# Caenorhabditis elegans nduo-5 – NADH-ubiquinone oxidoreductase chain 5

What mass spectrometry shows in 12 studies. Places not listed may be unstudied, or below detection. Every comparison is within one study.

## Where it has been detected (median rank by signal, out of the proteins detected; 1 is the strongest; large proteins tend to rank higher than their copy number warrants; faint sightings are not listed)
  whole body  #1500 of 5100 (3 studies, 1300 to 2800)
  dauer larva  #1400 of 3100 (1 study)
  larva  #1400 of 3300 (1 study)
  intestine  #1200 of 2100 (1 study)
  whole organism  #1700 of 4500 (2 studies, 1400 to 2100)
  L4 larva  #2200 of 6000 (1 study)
  whole animal  #2300 of 6000 (1 study)
  gonad  #1600 of 2700 (1 study)

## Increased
  whole adult C. elegans worms; daf-2(e1370) vs wild type, both at day 15 of adulthood: 1.7-fold (n=4)

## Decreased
  single whole adult Caenorhabditis elegans worms; adult day 10 vs adult day 5: 2.6-fold (n=10)
  whole adult C. elegans worms; day 15 vs day 1 of adulthood, wild type: 2-fold (n=4)

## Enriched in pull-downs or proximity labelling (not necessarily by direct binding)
  streptavidin pull-downs from whole-worm lysates of Caenorhabditis elegans; SUTU-7::TurboID pull-down vs rab-3 promoter TurboID control pull-down: 11-fold (n=3)
  streptavidin pull-downs of biotinylated proteins from whole L4/young adult Caenorhabditis elegans MP3 strain; SUTU-7::TurboID pull-down in maco-1 mutant vs SEC-61.B TurboID control: 2.2-fold (n=3)

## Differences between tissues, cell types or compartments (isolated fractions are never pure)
  Caenorhabditis elegans; gonad vs intestine, single-worm tissue: 4-fold lower (n=6)
  Caenorhabditis elegans; gonad vs intestine, tissue pooled from five worms: 2-fold lower (n=4)